**ATP-dependent Clp protease proteolytic subunit (CLPP), Felis catus [A0ABI8ASE6]**

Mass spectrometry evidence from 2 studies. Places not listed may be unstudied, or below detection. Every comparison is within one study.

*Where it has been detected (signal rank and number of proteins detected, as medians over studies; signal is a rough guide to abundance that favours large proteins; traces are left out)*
oocytes [rank 1100 of 3200 (1 study)]
renal cortex [rank 1200 of 2600 (1 study)]
renal medulla [rank 1200 of 2400 (1 study)]